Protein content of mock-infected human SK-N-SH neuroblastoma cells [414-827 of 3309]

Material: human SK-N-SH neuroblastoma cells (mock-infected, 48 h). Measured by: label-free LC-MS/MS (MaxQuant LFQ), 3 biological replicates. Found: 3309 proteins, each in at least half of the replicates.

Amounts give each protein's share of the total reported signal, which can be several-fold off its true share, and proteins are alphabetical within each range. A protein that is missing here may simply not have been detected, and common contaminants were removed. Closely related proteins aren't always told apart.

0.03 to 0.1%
gene,accession,protein
ACO2,Q99798,"Aconitate hydratase, mitochondrial"
ACTR1A,P61163,Alpha-centractin
ACTR2,P61160,Actin-related protein 2
ADAR,P55265,Double-stranded RNA-specific adenosine deaminase
ADH5,P11766,Alcohol dehydrogenase class-3
AHSA1,O95433,Activator of 90 kDa heat shock protein ATPase homolog 1
AIFM1,O95831,"Apoptosis-inducing factor 1, mitochondrial"
AK2,P54819,"Adenylate kinase 2, mitochondrial"
ALDH9A1,P49189,4-trimethylaminobutyraldehyde dehydrogenase
ALYREF,Q86V81,THO complex subunit 4
APEX1,P27695,DNA repair nuclease/redox regulator APEX1
APMAP,Q9HDC9,Adipocyte plasma membrane-associated protein
ARPC1B,O15143,Actin-related protein 2/3 complex subunit 1B
ATP2B4,P23634,Plasma membrane calcium-transporting ATPase 4
ATP5PF,P18859,"ATP synthase peripheral stalk subunit F6, mitochondrial"
BANF1,O75531,Barrier-to-autointegration factor
CAD,P27708,Multifunctional protein CAD
CAPN2,P17655,Calpain-2 catalytic subunit
CAPNS1,P04632,Calpain small subunit 1
CAPRIN1,Q14444,Caprin-1
CAVIN1,Q6NZI2,Caveolae-associated protein 1
CD109,Q6YHK3,CD109 antigen
CD44,P16070,CD44 antigen
CD59,P13987,CD59 glycoprotein
CDC42,P60953,Cell division control protein 42 homolog
CHCHD3,Q9NX63,MICOS complex subunit MIC19
CLTA,P09496,Clathrin light chain A
COPA,P53621,Coatomer subunit alpha
COPB1,P53618,Coatomer subunit beta
COPB2,P35606,Coatomer subunit beta'
COX5A,P20674,"Cytochrome c oxidase subunit 5A, mitochondrial"
COX5B,P10606,"Cytochrome c oxidase subunit 5B, mitochondrial"
CPNE3,O75131,Copine-3
CRIP2,P52943,Cysteine-rich protein 2
CRYZ,Q08257,Quinone oxidoreductase
CTHRC1,Q96CG8,Collagen triple helix repeat-containing protein 1
CTNNA1,P35221,Catenin alpha-1
CTNNB1,P35222,Catenin beta-1
DBH,P09172,Dopamine beta-hydroxylase
DCTN2,Q13561,Dynactin subunit 2
DDOST,P39656,Dolichyl-diphosphooligosaccharide--protein glycosyltransferase 48 kDa subunit
DDX17,Q92841,Probable ATP-dependent RNA helicase DDX17
DEK,P35659,Protein DEK
DKC1,O60832,H/ACA ribonucleoprotein complex subunit DKC1
DLST,P36957,"Dihydrolipoyllysine-residue succinyltransferase component of 2-oxoglutarate dehydrogenase complex, mitochondrial"
DNAJA1,P31689,DnaJ homolog subfamily A member 1
DYNLL1,P63167,"Dynein light chain 1, cytoplasmic"
EIF2S1,P05198,Eukaryotic translation initiation factor 2 subunit 1
EIF2S3/EIF2S3B,P41091,Eukaryotic translation initiation factor 2 subunit 3
EIF3B,P55884,Eukaryotic translation initiation factor 3 subunit B
EIF3I,Q13347,Eukaryotic translation initiation factor 3 subunit I
EIF4H,Q15056,Eukaryotic translation initiation factor 4H
ELAVL4,P26378,ELAV-like protein 4
ENAH,Q8N8S7,Protein enabled homolog
ESYT1,Q9BSJ8,Extended synaptotagmin-1
ETFA,P13804,"Electron transfer flavoprotein subunit alpha, mitochondrial"
ETFB,P38117,Electron transfer flavoprotein subunit beta
FDXR,P22570,"NADPH:adrenodoxin oxidoreductase, mitochondrial"
FKBP10,Q96AY3,Peptidyl-prolyl cis-trans isomerase FKBP10
FKBP9,O95302,Peptidyl-prolyl cis-trans isomerase FKBP9
FLOT1,O75955,Flotillin-1
FUBP3,Q96I24,Far upstream element-binding protein 3
G3BP1,Q13283,Ras GTPase-activating protein-binding protein 1
G6PD,P11413,Glucose-6-phosphate 1-dehydrogenase
GAP43,P17677,Neuromodulin
GARS1,P41250,Glycine--tRNA ligase
GATD3,P0DPI2,"Glutamine amidotransferase-like class 1 domain-containing protein 3, mitochondrial"
GSTO1,P78417,Glutathione S-transferase omega-1
HADH,Q16836,"Hydroxyacyl-coenzyme A dehydrogenase, mitochondrial"
HDAC2,Q92769,Histone deacetylase 2
HDLBP,Q00341,Vigilin
HINT1,P49773,Adenosine 5'-monophosphoramidase HINT1
HMGA1,P17096,High mobility group protein HMG-I/HMG-Y
HNRNPAB,Q99729,Heterogeneous nuclear ribonucleoprotein A/B
HNRNPUL1,Q9BUJ2,Heterogeneous nuclear ribonucleoprotein U-like protein 1
IARS1,P41252,"Isoleucine--tRNA ligase, cytoplasmic"
IGF2BP3,O00425,Insulin-like growth factor 2 mRNA-binding protein 3
ITGA2,P17301,Integrin alpha-2
KARS1,Q15046,Lysine--tRNA ligase
KIF5B,P33176,Kinesin-1 heavy chain
LAP3,P28838,Cytosol aminopeptidase
LASP1,Q14847,LIM and SH3 domain protein 1
LMO7,Q8WWI1,LIM domain only protein 7
MANF,P55145,Mesencephalic astrocyte-derived neurotrophic factor
MAP4,P27816,Microtubule-associated protein 4
MARCKSL1,P49006,MARCKS-related protein
MCM3,P25205,DNA replication licensing factor MCM3
MCM4,P33991,DNA replication licensing factor MCM4
MCM6,Q14566,DNA replication licensing factor MCM6
MCM7,P33993,DNA replication licensing factor MCM7
MCU,Q8NE86,"Calcium uniporter protein, mitochondrial"
MOXD1,Q6UVY6,DBH-like monooxygenase protein 1
MRC2,Q9UBG0,C-type mannose receptor 2
MRPL45,Q9BRJ2,Large ribosomal subunit protein mL45
MTPN,P58546,Myotrophin
MYO1B,O43795,Unconventional myosin-Ib
NACA,Q13765,Nascent polypeptide-associated complex subunit alpha
NAP1L1,P55209,Nucleosome assembly protein 1-like 1
NAP1L4,Q99733,Nucleosome assembly protein 1-like 4
NCAM1,P13591,Neural cell adhesion molecule 1
NDUFS1,P28331,"NADH-ubiquinone oxidoreductase 75 kDa subunit, mitochondrial"
NEFM,P07197,Neurofilament medium polypeptide
NIPSNAP1,Q9BPW8,Protein NipSnap homolog 1
NNT,Q13423,"NAD(P) transhydrogenase, mitochondrial"
NOMO1,Q15155,BOS complex subunit NOMO1
NPEPPS,P55786,Puromycin-sensitive aminopeptidase
NSF,P46459,Vesicle-fusing ATPase
NUDC,Q9Y266,Nuclear migration protein nudC
PABPC4,Q13310,Polyadenylate-binding protein 4
PDHA1,P08559,"Pyruvate dehydrogenase E1 component subunit alpha, somatic form, mitochondrial"
PDHB,P11177,"Pyruvate dehydrogenase E1 component subunit beta, mitochondrial"
PGD,P52209,"6-phosphogluconate dehydrogenase, decarboxylating"
PHGDH,O43175,D-3-phosphoglycerate dehydrogenase
PLOD1,Q02809,"Procollagen-lysine,2-oxoglutarate 5-dioxygenase 1"
PPA1,Q15181,Inorganic pyrophosphatase
PPM1G,O15355,Protein phosphatase 1G
PSMA3,P25788,Proteasome subunit alpha type-3
PSMA5,P28066,Proteasome subunit alpha type-5
PSMA6,P60900,Proteasome subunit alpha type-6
PSMC2,P35998,26S proteasome regulatory subunit 7
PSMC5,P62195,26S proteasome regulatory subunit 8
PSMC6,P62333,26S proteasome regulatory subunit 10B
PSMD3,O43242,26S proteasome non-ATPase regulatory subunit 3
PSMD6,Q15008,26S proteasome non-ATPase regulatory subunit 6
PSME1,Q06323,Proteasome activator complex subunit 1
PSME2,Q9UL46,Proteasome activator complex subunit 2
PTGES3,Q15185,Prostaglandin E synthase 3
PTMS,P20962,Parathymosin
PUF60,Q9UHX1,Poly(U)-binding-splicing factor PUF60
PYCR2,Q96C36,Pyrroline-5-carboxylate reductase 2
QARS1,P47897,Glutamine--tRNA ligase
RAB11B/RAB11A,Q15907,Ras-related protein Rab-11B
RAB7A,P51149,Ras-related protein Rab-7a
RAC1/RAC3,P63000,Ras-related C3 botulinum toxin substrate 1
RAD23B,P54727,UV excision repair protein RAD23 homolog B
RARS1,P54136,"Arginine--tRNA ligase, cytoplasmic"
RCC2,Q9P258,Protein RCC2
RPA1,P27694,Replication protein A 70 kDa DNA-binding subunit
RPL22,P35268,Large ribosomal subunit protein eL22
RPL24,P83731,Large ribosomal subunit protein eL24
RPL35,P42766,Large ribosomal subunit protein uL29
RPL36A,P83881,Large ribosomal subunit protein eL42
RPN2,P04844,Dolichyl-diphosphooligosaccharide--protein glycosyltransferase subunit 2
RPS10,P46783,Small ribosomal subunit protein eS10
RPS15,P62841,Small ribosomal subunit protein uS19
RPS15A,P62244,Small ribosomal subunit protein uS8
RPS21,P63220,Small ribosomal subunit protein eS21
RPS25,P62851,Small ribosomal subunit protein eS25
RPS27,P42677,Small ribosomal subunit protein eS27
RPS28,P62857,Small ribosomal subunit protein eS28
RPS5,P46782,Small ribosomal subunit protein uS7
RTCB,Q9Y3I0,RNA-splicing ligase RtcB homolog
SAFB,Q15424,Scaffold attachment factor B1
SCP2,P22307,Sterol carrier protein 2
SEC13,P55735,Protein SEC13 homolog
SEC31A,O94979,Protein transport protein Sec31A
SF3A3,Q12874,Splicing factor 3A subunit 3
SF3B1,O75533,Splicing factor 3B subunit 1
SLC25A13,Q9UJS0,"Electrogenic aspartate/glutamate antiporter SLC25A13, mitochondrial"
SLC25A3,Q00325,Solute carrier family 25 member 3
SLC25A5,P05141,ADP/ATP translocase 2
SMARCC2,Q8TAQ2,SWI/SNF complex subunit SMARCC2
SNRNP40,Q96DI7,U5 small nuclear ribonucleoprotein 40 kDa protein
SNRNP70,P08621,U1 small nuclear ribonucleoprotein 70 kDa
SNRPD1,P62314,Small nuclear ribonucleoprotein Sm D1
SRP14,P37108,Signal recognition particle 14 kDa protein
SRP9,P49458,Signal recognition particle 9 kDa protein
SRRM2,Q9UQ35,Serine/arginine repetitive matrix protein 2
SRRT,Q9BXP5,Serrate RNA effector molecule homolog
SRSF2,Q01130,Serine/arginine-rich splicing factor 2
SRSF6,Q13247,Serine/arginine-rich splicing factor 6
SRSF9,Q13242,Serine/arginine-rich splicing factor 9
STRAP,Q9Y3F4,Serine-threonine kinase receptor-associated protein
SUMO2,P61956,Small ubiquitin-related modifier 2
TALDO1,P37837,Transaldolase
TARDBP,Q13148,TAR DNA-binding protein 43
THY1,P04216,Thy-1 membrane glycoprotein
TMED10,P49755,Transmembrane emp24 domain-containing protein 10
TOMM70,O94826,Mitochondrial import receptor subunit TOM70
TPT1,P13693,Translationally-controlled tumor protein
U2AF2,P26368,Splicing factor U2AF 65 kDa subunit
UBE2N,P61088,Ubiquitin-conjugating enzyme E2 N
UBE2V1,Q13404,Ubiquitin-conjugating enzyme E2 variant 1
USP5,P45974,Ubiquitin carboxyl-terminal hydrolase 5
YWHAH,Q04917,14-3-3 protein eta

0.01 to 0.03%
symbol,protein_id,protein_name
AARS1,P49588,"Alanine--tRNA ligase, cytoplasmic"
ACADM,P11310,"Medium-chain specific acyl-CoA dehydrogenase, mitochondrial"
ACAT2,Q9BWD1,"Acetyl-CoA acetyltransferase, cytosolic"
ACOT7,O00154,Cytosolic acyl coenzyme A thioester hydrolase
AHNAK2,Q8IVF2,Protein AHNAK2
AIMP1,Q12904,Aminoacyl tRNA synthase complex-interacting multifunctional protein 1
ALDH7A1,P49419,Alpha-aminoadipic semialdehyde dehydrogenase
ANP32B,Q92688,Acidic leucine-rich nuclear phosphoprotein 32 family member B
ANP32E,Q9BTT0,Acidic leucine-rich nuclear phosphoprotein 32 family member E
AP2A1,O95782,AP-2 complex subunit alpha-1
ARCN1,P48444,Coatomer subunit delta
ARF1/ARF3,P84077,ADP-ribosylation factor 1
ARPC3,O15145,Actin-related protein 2/3 complex subunit 3
ARPC4,P59998,Actin-related protein 2/3 complex subunit 4
ASPH,Q12797,Aspartyl/asparaginyl beta-hydroxylase
ATAD3A/ATAD3B,Q9NVI7,ATPase family AAA domain-containing protein 3A
ATL3,Q6DD88,Atlastin-3
ATP5IF1,Q9UII2,"ATPase inhibitor, mitochondrial"
ATP5PD,O75947,"ATP synthase peripheral stalk subunit d, mitochondrial"
ATP6V1A,P38606,V-type proton ATPase catalytic subunit A
ATP6V1B2,P21281,"V-type proton ATPase subunit B, brain isoform"
BASP1,P80723,Brain acid soluble protein 1
BCAP31,P51572,B-cell receptor-associated protein 31
BSG,P35613,Basigin
BTF3,P20290,Transcription factor BTF3
BUB3,O43684,Mitotic checkpoint protein BUB3
CBR1,P16152,Carbonyl reductase [NADPH] 1
CBX1,P83916,Chromobox protein homolog 1
CBX5,P45973,Chromobox protein homolog 5
CEP170,Q5SW79,Centrosomal protein of 170 kDa
CHD4,Q14839,Chromodomain-helicase-DNA-binding protein 4
CIRBP,Q14011,Cold-inducible RNA-binding protein
CKMT1A,P12532,"Creatine kinase U-type, mitochondrial"
CLPX,O76031,"ATP-dependent clpX-like chaperone, mitochondrial"
CNN2,Q99439,Calponin-2
CNP,P09543,"2',3'-cyclic-nucleotide 3'-phosphodiesterase"
COL3A1,P02461,Collagen alpha-1(III) chain
COPS4,Q9BT78,COP9 signalosome complex subunit 4
CORO1B,Q9BR76,Coronin-1B
COX4I1,P13073,"Cytochrome c oxidase subunit 4 isoform 1, mitochondrial"
COX6B1,P14854,Cytochrome c oxidase subunit 6B1
CRABP2,P29373,Cellular retinoic acid-binding protein 2
CSDE1,O75534,Cold shock domain-containing protein E1
CSRP2,Q16527,Cysteine and glycine-rich protein 2
CSTB,P04080,Cystatin-B
CTNND1,O60716,Catenin delta-1
CTPS1,P17812,CTP synthase 1
CTR9,Q6PD62,RNA polymerase-associated protein CTR9 homolog
CYB5R3,P00387,NADH-cytochrome b5 reductase 3
DARS2,Q6PI48,"Aspartate--tRNA ligase, mitochondrial"
DAZAP1,Q96EP5,DAZ-associated protein 1
DCTN1,Q14203,Dynactin subunit 1
DDAH1,O94760,"N(G),N(G)-dimethylarginine dimethylaminohydrolase 1"
DDX18,Q9NVP1,ATP-dependent RNA helicase DDX18
DDX46,Q7L014,Probable ATP-dependent RNA helicase DDX46
DLAT,P10515,"Dihydrolipoyllysine-residue acetyltransferase component of pyruvate dehydrogenase complex, mitochondrial"
DPYSL5,Q9BPU6,Dihydropyrimidinase-related protein 5
DSTN,P60981,Destrin
DYNC1I2,Q13409,Cytoplasmic dynein 1 intermediate chain 2
EIF2S2,P20042,Eukaryotic translation initiation factor 2 subunit 2
EIF3C/EIF3CL,Q99613,Eukaryotic translation initiation factor 3 subunit C
EIF3F,O00303,Eukaryotic translation initiation factor 3 subunit F
EIF3G,O75821,Eukaryotic translation initiation factor 3 subunit G
EIF3L,Q9Y262,Eukaryotic translation initiation factor 3 subunit L
EIF4B,P23588,Eukaryotic translation initiation factor 4B
EIF6,P56537,Eukaryotic translation initiation factor 6
ELOB,Q15370,Elongin-B
ELOC,Q15369,Elongin-C
ENO2,P09104,Gamma-enolase
ERLIN2,O94905,Erlin-2
ERO1A,Q96HE7,ERO1-like protein alpha
ERP44,Q9BS26,Endoplasmic reticulum resident protein 44
ESD,P10768,S-formylglutathione hydrolase
EZR,P15311,Ezrin
FEN1,P39748,Flap endonuclease 1
FHL1,Q13642,Four and a half LIM domains protein 1
FKBP1A,P62942,Peptidyl-prolyl cis-trans isomerase FKBP1A
FTSJ3,Q8IY81,pre-rRNA 2'-O-ribose RNA methyltransferase FTSJ3
FXR1,P51114,RNA-binding protein FXR1
G3BP2,Q9UN86,Ras GTPase-activating protein-binding protein 2
GBA1,P04062,Lysosomal acid glucosylceramidase
GCN1,Q92616,Stalled ribosome sensor GCN1
GDI1,P31150,Rab GDP dissociation inhibitor alpha
GET3,O43681,ATPase GET3
GLG1,Q92896,Golgi apparatus protein 1
GLO1,Q04760,Lactoylglutathione lyase
GMPS,P49915,GMP synthase [glutamine-hydrolyzing]
GNAS,P63092,Guanine nucleotide-binding protein G(s) subunit alpha isoforms short
GRPEL1,Q9HAV7,"GrpE protein homolog 1, mitochondrial"
GSN,P06396,Gelsolin
GSPT1,P15170,Eukaryotic peptide chain release factor GTP-binding subunit ERF3A
GSTK1,Q9Y2Q3,Glutathione S-transferase kappa 1
H1-0,P07305,Histone H1.0
H1-10,Q92522,Histone H1.10
HARS1,P12081,"Histidine--tRNA ligase, cytoplasmic"
HCFC1,P51610,Host cell factor 1
HEXB,P07686,Beta-hexosaminidase subunit beta
HNRNPH2,P55795,Heterogeneous nuclear ribonucleoprotein H2
HP1BP3,Q5SSJ5,Heterochromatin protein 1-binding protein 3
HSP90AB2P,Q58FF8,Putative heat shock protein HSP 90-beta 2
IDH1,O75874,Isocitrate dehydrogenase [NADP] cytoplasmic
LAMB1,P07942,Laminin subunit beta-1
LAMP1,P11279,Lysosome-associated membrane glycoprotein 1
LARS1,Q9P2J5,"Leucine--tRNA ligase, cytoplasmic"
LETM1,O95202,Mitochondrial proton/calcium exchanger protein
LGALS3BP,Q08380,Galectin-3-binding protein
LMAN1,P49257,Protein ERGIC-53
LMAN2,Q12907,Vesicular integral-membrane protein VIP36
MACROH2A2,Q9P0M6,Core histone macro-H2A.2
MAPRE1,Q15691,Microtubule-associated protein RP/EB family member 1
MARS1,P56192,"Methionine--tRNA ligase, cytoplasmic"
MAT2A,P31153,S-adenosylmethionine synthase isoform type-2
MCM2,P49736,DNA replication licensing factor MCM2
ME2,P23368,"NAD-dependent malic enzyme, mitochondrial"
MVP,Q14764,Major vault protein
MYBBP1A,Q9BQG0,Myb-binding protein 1A
MYDGF,Q969H8,Myeloid-derived growth factor
MYO1D,O94832,Unconventional myosin-Id
NAPA,P54920,Alpha-soluble NSF attachment protein
NARS1,O43776,"Asparagine--tRNA ligase, cytoplasmic"
NDUFAB1,O14561,"Acyl carrier protein, mitochondrial"
NDUFS3,O75489,"NADH dehydrogenase [ubiquinone] iron-sulfur protein 3, mitochondrial"
NEFL,P07196,Neurofilament light polypeptide
NOP56,O00567,Nucleolar protein 56
NOP58,Q9Y2X3,Nucleolar protein 58
NSUN2,Q08J23,RNA cytosine C(5)-methyltransferase NSUN2
NUCB1,Q02818,Nucleobindin-1
NUCKS1,Q9H1E3,Nuclear ubiquitous casein and cyclin-dependent kinase substrate 1
NUDT21,O43809,Cleavage and polyadenylation specificity factor subunit 5
NUP155,O75694,Nuclear pore complex protein Nup155
P3H1,Q32P28,Prolyl 3-hydroxylase 1
PAFAH1B1,P43034,Platelet-activating factor acetylhydrolase IB subunit beta
PAFAH1B3,Q15102,Platelet-activating factor acetylhydrolase IB subunit alpha1
PAK2,Q13177,Serine/threonine-protein kinase PAK 2
PC,P11498,"Pyruvate carboxylase, mitochondrial"
PDCD6,O75340,Programmed cell death protein 6
PDLIM7,Q9NR12,PDZ and LIM domain protein 7
PFAS,O15067,Phosphoribosylformylglycinamidine synthase
PGAM5,Q96HS1,"Serine/threonine-protein phosphatase PGAM5, mitochondrial"
PGAP1,Q75T13,GPI inositol-deacylase
PGRMC1,O00264,Membrane-associated progesterone receptor component 1
PITRM1,Q5JRX3,"Presequence protease, mitochondrial"
PLS3,P13797,Plastin-3
PMPCA,Q10713,Mitochondrial-processing peptidase subunit alpha
PMPCB,O75439,Mitochondrial-processing peptidase subunit beta
PNN,Q9H307,Pinin
PODXL,O00592,Podocalyxin
PPIF,P30405,"Peptidyl-prolyl cis-trans isomerase F, mitochondrial"
PPP1R12A,O14974,Protein phosphatase 1 regulatory subunit 12A
PRKCA,P17252,Protein kinase C alpha type
PSMA2,P25787,Proteasome subunit alpha type-2
PSMA4,P25789,Proteasome subunit alpha type-4
PSMB1,P20618,Proteasome subunit beta type-1
PSMB3,P49720,Proteasome subunit beta type-3
PSMB5,P28074,Proteasome subunit beta type-5
PSMC1,P62191,26S proteasome regulatory subunit 4
PSMC3,P17980,26S proteasome regulatory subunit 6A
PSMD13,Q9UNM6,26S proteasome non-ATPase regulatory subunit 13
PSMD4,P55036,26S proteasome non-ATPase regulatory subunit 4
PSMD7,P51665,26S proteasome non-ATPase regulatory subunit 7
PYCR1,P32322,"Pyrroline-5-carboxylate reductase 1, mitochondrial"
RAB14,P61106,Ras-related protein Rab-14
RAB5C,P51148,Ras-related protein Rab-5C
RAB6A/RAB6B,P20340,Ras-related protein Rab-6A
RANGAP1,P46060,Ran GTPase-activating protein 1
RAP1B/RAP1BL,P61224,Ras-related protein Rap-1b
RBM3,P98179,RNA-binding protein 3
RBM4B,Q9BQ04,RNA-binding protein 4B
RBM8A,Q9Y5S9,RNA-binding protein 8A
RBP1,P09455,Retinol-binding protein 1
RCC1,P18754,Regulator of chromosome condensation
RCN1,Q15293,Reticulocalbin-1
RCN2,Q14257,Reticulocalbin-2
RECQL,P46063,ATP-dependent DNA helicase Q1
RNPEP,Q9H4A4,Aminopeptidase B
RPS24,P62847,Small ribosomal subunit protein eS24
RPS29,P62273,Small ribosomal subunit protein uS14
RRBP1,Q9P2E9,Ribosome-binding protein 1
RTRAF,Q9Y224,"RNA transcription, translation and transport factor protein"
SAE1,Q9UBE0,SUMO-activating enzyme subunit 1
SCAMP3,O14828,Secretory carrier-associated membrane protein 3
SCCPDH,Q8NBX0,Saccharopine dehydrogenase-like oxidoreductase
SCRN1,Q12765,Secernin-1
SEC22B,O75396,Vesicle-trafficking protein SEC22b
SFXN1,Q9H9B4,Sideroflexin-1
SH3BGRL3,Q9H299,SH3 domain-binding glutamic acid-rich-like protein 3
SKP1,P63208,S-phase kinase-associated protein 1
SLIRP,Q9GZT3,"SRA stem-loop-interacting RNA-binding protein, mitochondrial"
SMARCA5,O60264,SWI/SNF-related matrix-associated actin-dependent regulator of chromatin subfamily A member 5
SMC4,Q9NTJ3,Structural maintenance of chromosomes protein 4
SMU1,Q2TAY7,WD40 repeat-containing protein SMU1
SNRPA,P09012,U1 small nuclear ribonucleoprotein A
SNRPA1,P09661,U2 small nuclear ribonucleoprotein A'
SNRPC,P09234,U1 small nuclear ribonucleoprotein C
SRP72,O76094,Signal recognition particle subunit SRP72
SRSF10,O75494,Serine/arginine-rich splicing factor 10
SSR4,P51571,Translocon-associated protein subunit delta
ST13/ST13P4/ST13P5,P50502,Hsc70-interacting protein
STMN2,Q93045,Stathmin-2
SUCLA2,Q9P2R7,"Succinate--CoA ligase [ADP-forming] subunit beta, mitochondrial"
TARS1,P26639,"Threonine--tRNA ligase 1, cytoplasmic"
TBCA,O75347,Tubulin-specific chaperone A
TFRC,P02786,Transferrin receptor protein 1
TGFBI,Q15582,Transforming growth factor-beta-induced protein ig-h3
TMEM43,Q9BTV4,Transmembrane protein 43
TMPO,P42166,"Lamina-associated polypeptide 2, isoform alpha"
TNPO1,Q92973,Transportin-1
TOMM40,O96008,Mitochondrial import receptor subunit TOM40 homolog
TOP1,P11387,DNA topoisomerase 1
TP53BP1,Q12888,TP53-binding protein 1
TPP2,P29144,Tripeptidyl-peptidase 2
TUBB6,Q9BUF5,Tubulin beta-6 chain
TXN,P10599,Thioredoxin
TXNDC12,O95881,Thioredoxin domain-containing protein 12
U2AF1/U2AF1L4,Q01081,Splicing factor U2AF 35 kDa subunit
UBA2,Q9UBT2,SUMO-activating enzyme subunit 2
UBAP2L,Q14157,Ubiquitin-associated protein 2-like
UBTF,P17480,Nucleolar transcription factor 1
UGDH,O60701,UDP-glucose 6-dehydrogenase
UGP2,Q16851,UTP--glucose-1-phosphate uridylyltransferase
UPF1,Q92900,Regulator of nonsense transcripts 1
UQCRFS1/UQCRFS1P1,P47985,"Cytochrome b-c1 complex subunit Rieske, mitochondrial"
USP14,P54578,Ubiquitin carboxyl-terminal hydrolase 14
VARS1,P26640,Valine--tRNA ligase
VAT1,Q99536,Synaptic vesicle membrane protein VAT-1 homolog
VPS35,Q96QK1,Vacuolar protein sorting-associated protein 35
WARS1,P23381,"Tryptophan--tRNA ligase, cytoplasmic"
XPO1,O14980,Exportin-1
YARS1,P54577,"Tyrosine--tRNA ligase, cytoplasmic"